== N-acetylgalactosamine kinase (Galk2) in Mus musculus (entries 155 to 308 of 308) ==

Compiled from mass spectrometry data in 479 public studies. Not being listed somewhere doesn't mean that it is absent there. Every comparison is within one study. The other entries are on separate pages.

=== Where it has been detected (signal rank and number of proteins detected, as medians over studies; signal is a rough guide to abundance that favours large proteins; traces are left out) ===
- lung adenocarcinoma cells [rank 2700 of 5500 (1 study)]
- bone marrow monocytes [rank 2300 of 4100 (1 study)]
- right ventricle [rank 2500 of 4900 (3 studies, 2400 to 2600)]
- left ventricle [rank 2500 of 4900 (4 studies, 2000 to 2800)]
- pelvis [rank 2800 of 6100 (1 study)]
- colon (Mus musculus with Citrobacter rodentium) [rank 2500 of 4700 (1 study)]
- cortex [rank 3000 of 6700 (1 study)]
- calvaria [rank 2500 of 4600 (1 study)]
- pancreatic cancer cells [rank 3100 of 7100 (1 study)]
- cortical GFP-negative cells [rank 2100 of 3200 (1 study)]
- thalamus [rank 3500 of 8800 (1 study)]
- colon epithelial cells [rank 2900 of 5800 (4 studies, 2800 to 3600)]
- soleus muscle [rank 2600 of 4800 (3 studies, 2300 to 2800)]
- dentate gyrus granule cell layer [rank 2300 of 3700 (1 study)]
- kidney medullary cells [rank 2500 of 4200 (1 study)]
- forebrain excitatory neurons [rank 2600 of 4700 (1 study)]
- lung neutrophils [rank 2400 of 4000 (2 studies, 2200 to 2700)]
- activated splenocytes [rank 2800 of 5000 (1 study)]
- striatum [rank 3300 of 7200 (4 studies, 2000 to 3700)]
- astrocytes [rank 3200 of 6800 (2 studies, 2400 to 4100)]
- glomeruli [rank 3900 of 9700 (1 study)]
- T-cell blasts [rank 2600 of 4100 (1 study)]
- mesangial cells [rank 2400 of 3500 (1 study)]
- muscle [rank 2400 of 3500 (1 study)]
- muscle-tendon junction [rank 2300 of 3400 (1 study)]
- late 2-cell embryo [rank 2900 of 5200 (2 studies, 2900 to 3000)]
- preCFU-E bone marrow progenitors [rank 2700 of 4400 (1 study)]
- Pfa1 cells [rank 2600 of 4100 (1 study)]
- hippocampal CA pyramidal cell layer [rank 2500 of 3800 (1 study)]
- gastruloids [rank 2900 of 5000 (1 study)]
- gastric epithelial cells [rank 2700 of 4400 (1 study)]
- hypothalamus [rank 3300 of 6200 (6 studies, 1800 to 3700)]
- bone marrow pro/pre-B cells [rank 2700 of 4200 (1 study)]
- somites [rank 3600 of 7500 (1 study)]
- jejunum [rank 3100 of 5400 (3 studies, 2400 to 3200)]
- hippocampus [rank 3300 of 6000 (16 studies, middle half 3000 to 3600)]
- quadriceps muscle [rank 2700 of 4000 (1 study)]
- activated CD4+ T cells [rank 2900 of 4600 (2 studies, 2800 to 3100)]
- small intestine epithelium [rank 3000 of 4900 (1 study)]
- Hepa 1-6 cells [rank 3400 of 6100 (2 studies, 2500 to 4200)]
- brain [rank 3500 of 6700 (20 studies, middle half 3100 to 4000)]
- bone marrow neutrophils [rank 2800 of 4200 (1 study)]
- anterior presomitic mesoderm [rank 3800 of 7500 (1 study)]
- embryo [rank 3200 of 5400 (2 studies, 2800 to 3600)]
- blood myeloid cells [rank 3400 of 6000 (1 study)]
- CGR8 cells [rank 3400 of 6000 (1 study)]
- C2C12 myotubes [rank 3300 of 5400 (2 studies, 1700 to 4800)]
- forebrain [rank 3900 of 7600 (1 study)]
- primary myoblasts [rank 3500 of 6000 (1 study)]
- pluripotent stem cells [rank 3800 of 7000 (1 study)]
- retinal progenitor cells [rank 3100 of 4700 (1 study)]
- posterior presomitic mesoderm [rank 3900 of 7400 (1 study)]
- late 1-cell embryo [rank 3300 of 5200 (2 studies, 3200 to 3400)]
- embryo head [rank 4000 of 7400 (1 study)]
- cerebellum [rank 3800 of 6700 (4 studies, 3400 to 4100)]
- spinal cord stem cell cultures [rank 3300 of 4900 (1 study)]
- cerebral cortex [rank 4000 of 7000 (4 studies, 2200 to 5200)]
- prefrontal cortex [rank 3600 of 5600 (2 studies, 3100 to 4200)]
- head [rank 3700 of 5800 (1 study)]
- MII oocytes [rank 3600 of 5200 (2 studies, 3500 to 3600)]
- spermatogonia [rank 4200 of 7300 (1 study)]
- NSC-34 cells [rank 4000 of 6300 (1 study)]
- cortical neurons [rank 4000 of 6200 (2 studies, 3300 to 4600)]
- spinal cord neural stem cells [rank 3700 of 5400 (1 study)]
- hepatoma cells [rank 5200 of 8600 (1 study)]
- round spermatids [rank 4800 of 7000 (1 study)]
- primary neurons [rank 6000 of 9200 (1 study)]

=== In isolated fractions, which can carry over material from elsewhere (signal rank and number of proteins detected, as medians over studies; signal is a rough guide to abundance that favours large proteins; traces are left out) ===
- bone marrow, cytoplasm [rank 1600 of 7300 (1 study)]
- C2C12 cells, cytoplasm [rank 1600 of 6900 (1 study)]
- small intestinal epithelial cells, cytosol [rank 1300 of 4900 (1 study)]
- cerebral cortex, cytosol [rank 1900 of 8200 (1 study)]
- kidney, nuclear extract [rank 1900 of 7200 (1 study)]
- hippocampus, cytosol [rank 2100 of 7800 (1 study)]
- brain microvessels, microvascular fragments [rank 2400 of 9100 (1 study)]

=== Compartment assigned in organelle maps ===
- cytosol [E14TG2a cells]
- cytoplasm [liver]

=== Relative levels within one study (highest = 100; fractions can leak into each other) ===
- kidney 100, liver 53, brain 38
- kidney 100, liver 71, brain 37
- large intestine 100, kidney 76, stomach 65, lung 58, down to brain 25
- sciatic nerve 100, dorsal root ganglion 33, paw skin 15, dorsal spinal cord 6
- fractions of neural stem cells: cytosol 100, whole 46
- fractions of 4T1 cells: small extracellular vesicles 100, large extracellular vesicles 91, 2800 g pellet 54, blebbisomes 30

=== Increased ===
- 3T3-L1 adipocytes differentiated in culture | Lactobacillus reuteri lysate vs untreated, day 8 of differentiation | 2.2-fold (n=4)
- secreted proteins in concentrated culture supernatant of mouse 9091 pancreatic cancer cells | trametinib plus nintedanib (3 days) vs untreated | 11-fold (n=3)
- secreted proteins in concentrated culture supernatant of mouse 9091 pancreatic cancer cells | trametinib plus nintedanib (7 days) vs untreated | 10-fold (n=3)
- single pre-implantation mouse embryos | mTOR inhibitor (2 days) vs normal E4.5 | 1.9-fold (n=5)
- single pre-implantation mouse embryos | mTOR inhibitor (5 days) vs normal E4.5 | 2.6-fold (n=4)
- corpus callosum of mice | lysolecithin lesion at 14 dpi vs no injection | 1.6-fold (n=5)
- cultured mouse cells with wild-type ZNG1 | Beng50 vs untreated, wild-type cells | 1.5-fold (n=4)
- mouse embryonic fibroblasts and early iPSC colonies during reprogramming with Yamanaka factors | day 3 vs day 0 of reprogramming, CYLD-deficient | 2-fold (n=3)
- epididymal visceral white adipose tissue of mice | 8 weeks high-fat diet vs 8 weeks regular chow | 4.7-fold (n=5)
- mouse EPP2 pancreatic cancer cells with doxycycline-induced Cas9 | Ctu1 knockout vs control, both with 50 nM rapamycin | 1.5-fold (n=5)
- mouse EPP2 pancreatic cancer cells with doxycycline-induced Cas9 | Elp3 knockout vs control, both with 50 nM rapamycin | 1.6-fold (n=5)
- mouse EPP2 pancreatic cancer cells with doxycycline-induced Cas9 | 50 nM rapamycin (40 h) vs DMSO in Ctu1 knockout cells | 1.5-fold (n=5)
- mini-gut organoids grown from mouse Lgr5+ intestinal stem cells in Matrigel | differentiated enterocyte-like state (Wnt inhibition with IWP-2) vs crypt-like state (Wnt stimulation with CHIR99021) | 1.7-fold (n=3)
- mini-gut organoids grown in Matrigel from mouse Lgr5+ intestinal stem cells | differentiated (Wnt inhibition, IWP-2) vs crypt-like (Wnt stimulation, CHIR99021) | 1.7-fold (n=3)
- mouse kidney medullary (KM) cells | ethanol vs untreated, in wild-type cells | 2.3-fold (n=3)
- mouse kidney medullary (KM) cells | ethanol vs untreated, in Bbs4 knockout cells | 2.7-fold (n=3)
- livers of adult female mice after 24 h fasting | hepatocyte Tsc1 knockout vs wild type | 1.5-fold (n=4)
- liver of mice | old (19-21 months) vs young adult (3-4 months) | 1.7-fold (n=5)
- quiescent primary lung fibroblasts from mice, grown to confluence in culture | 450 mOsm/l medium vs 350 mOsm/l control, both at 37 °C | 1.3-fold (n=2)
- mouse NIH-3T3 fibroblasts | valinomycin vs vehicle | quantified only in Valinomycin (n=3)
- tibialis anterior skeletal muscle of adult mice | p300/CBP double knockout (day 5) vs wild type | 1.3-fold (n=3)
- sorted male germ cells from mouse testis | early pachytene vs zygotene spermatocytes | 2-fold (n=3)
- spleen of C57BL/6J mice | 4 weeks vs 1 week of age | 1.9-fold (n=10)
- testis of 11-month-old male mice | human aromatase overexpression (AROM+) vs wild type | 2.1-fold (n=3)
- testes of adult mice | Mov10l1 conditional knockout vs littermate control | 1.7-fold (n=5)
- testis of six-week-old male C57 mice | NHWD870 (4 mg/kg, 3 weeks) vs untreated | 1.3-fold (n=3)
- in vitro polarised CD4+ T cells from spleen and lymph nodes of mice | pathogenic Th2 (TSLP + anti-GITR) vs classical Th2 polarisation, in HDAC1 knockout cells | 1.4-fold (n=4)

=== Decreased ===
- primary B cells from mouse lymph nodes | activated vs naive | 2.4-fold (n=3)
- CD19+ B cells sorted from lymph nodes of adult C57BL/6 mice | LPS and IL-4 (24 h) vs naive | 2-fold (n=3)
- B cells purified from lymph nodes of adult C57BL/6 mice | anti-CD40 (40 h) vs naive | 1.6-fold (n=3)
- B cells purified from lymph nodes of adult C57BL/6 mice | anti-IgM (40 h) vs naive | 2.3-fold (n=3)
- B cells purified from lymph nodes of adult C57BL/6 mice | anti-IgM + anti-CD40 (40 h) vs naive | 2.3-fold (n=3)
- B cells purified from lymph nodes of adult C57BL/6 mice | anti-IgM + anti-CD40 + IL-4 (40 h) vs naive | 1.8-fold (n=3)
- B cells purified from lymph nodes of adult C57BL/6 mice | anti-IgM + IL-4 (40 h) vs naive | 2.2-fold (n=3)
- bone marrow-derived macrophages from mice | LPS (24 h) vs untreated, wild type | 2-fold (n=3)
- primary CD4+ T cells from mice transduced with an empty vector | CD3/CD28 activation for 24 h vs non-stimulated, empty vector | 1.5-fold (n=4)
- CD8+ T cells from wild-type mice | CD3/CD28 stimulation for 48 h vs not stimulated, Foxk1 knockout | 3.2-fold (n=4)
- decellularized extracellular matrix of colon from mice | DSS colitis day 80 vs healthy | 3.2-fold (n=5)
- EpCAM+ colonic epithelial cells sorted from distal colon of C57BL/6 mice | wild-type C. rodentium-attached cells (6 dpi) vs uninfected | 3.6-fold (n=3)
- EpCAM+ colonic epithelial cells sorted from distal colon of C57BL/6 mice | CRM12 C. rodentium-attached cells (6 dpi) vs uninfected | 3.2-fold (n=3)
- EpCAM+ colonic epithelial cells sorted from distal colon of C57BL/6 mice | C. rodentium-attached vs non-attached cells, CRM12 infection at 6 dpi | 1.5-fold (n=3)
- mouse embryonic fibroblasts and early iPSC colonies during reprogramming with Yamanaka factors | CYLD-deficient vs wild-type, day 3 of reprogramming | 1.6-fold (n=3)
- mouse embryonic fibroblasts and early iPSC colonies during reprogramming with Yamanaka factors | CYLD-deficient vs wild-type, day 4 of reprogramming | 2.1-fold (n=3)
- mouse embryonic stem cells (E14TG2a) differentiated towards epiblast-like cells | 48 h of epiblast-like cell induction vs untreated | 1.6-fold (n=4)
- mouse embryonic stem cells (E14TG2a) differentiated towards epiblast-like cells | 72 h of epiblast-like cell induction vs untreated | 1.8-fold (n=4)
- mouse E14Tg2a embryonic stem cells | epiblast-like stem cells (72 h) vs 2iL ground state | 1.7-fold (n=3)
- epiblast-like cells differentiated for 48 h from mouse J1 embryonic stem cells vs naive mouse J1 embryonic stem cells cultured in 2i/LIF | epiblast-like cells (48 h differentiation) vs naive embryonic stem cells, both wild type | 3.9-fold (n=3)
- mouse embryonic stem cell-derived gastruloids | 72 h vs 0 h | 1.6-fold (n=3)
- immortalized bone-marrow-derived macrophages from mice | transfected Kdo2-lipid A (1 ng/mL, 24 h) vs untreated | 1.6-fold (n=3)
- immortalized bone-marrow-derived macrophages from mice | Pam3CSK4 priming then transfected Kdo2-lipid A vs untreated | 1.8-fold (n=3)
- immortalized mouse macrophages (wild type) | LPS (24 h) vs untreated | 1.5-fold (n=3)
- intestinal epithelial cells isolated from the colon of mice | wild-type Citrobacter rodentium infection vs uninfected | 1.8-fold (n=2)
- mouse MBEC4 brain microvascular endothelial cells | low arginine vs normal arginine medium, both with DMSO | 1.6-fold (n=3)
- allograft tumors of mouse melanoma cells grown in C57BL/6 mice | Ndufs4 knockout vs non-targeting control | 1.5-fold (n=4)
- naive CD4+ T cells purified from spleens of mice | 24 h activation with anti-CD3/CD28 vs resting, young mice | 1.8-fold (n=3)
- flow-sorted splenic CD4+ T cells from Plasmodium chabaudi-infected mice at day 6 of infection | activated (CD11a-positive) vs control (CD11a-negative) CD4+ T cells, in wild-type mice | 2.9-fold (n=3)
- flow-sorted splenic CD4+ T cells from Plasmodium chabaudi-infected mice at day 6 of infection | activated (CD11a-positive) vs control (CD11a-negative) CD4+ T cells, in P2rx7 knockout mice | 3.3-fold (n=3)

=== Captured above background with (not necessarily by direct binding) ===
- streptavidin pull-downs of biotin-tetrazine clicked proteins from mouse DC2.4 dendritic cells | 10 µM sterculic acid vs vehicle, no LPS | 3-fold (n=3)
- streptavidin pull-downs of biotin-tetrazine clicked proteins from mouse DC2.4 dendritic cells | 10 µM sterculic acid vs vehicle, both after 100 ng/mL LPS for 24 h | 3.3-fold (n=3)
- streptavidin pull-downs of APEX2-biotinylated proteins from the substantia nigra pars compacta of adult mice with Anxa1-Cre-targeted dopamine neurons | Anxa1-Cre APEX2 pull-down vs Cre-negative control, Lrrk2 G2019S vehicle | 5.9-fold (n=3)

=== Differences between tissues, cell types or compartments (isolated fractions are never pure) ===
- Mus musculus | dorsal spinal cord vs dorsal root ganglia | 5.5-fold lower (n=6)
- Mus musculus | kidney vs brain | 2.6-fold higher (n=2)
- Mus musculus nuclear extract | kidney vs liver, ZT4 | 1.7-fold higher (n=3)
- Mus musculus nuclear extract | kidney vs liver, ZT7 | 1.7-fold higher (n=3)
- Mus musculus nuclear extract | kidney vs liver, ZT10 | 2.4-fold higher (n=3)
- heart tissue of mice | left atrium vs left ventricle | 1.6-fold higher (n=3)
- Mus musculus | liver vs brain | 1.4-fold higher (n=2)
- Mus musculus | liver vs brain | 1.9-fold higher (n=2)
- Mus musculus | sorted mast cells vs total peritoneal exudate cells | 2.3-fold higher (n=6)
- Mus musculus | preCFU-E vs preMegE, both wild type | 1.8-fold lower (n=3)
- heart tissue of mice | right atrium vs right ventricle | 1.6-fold higher (n=3)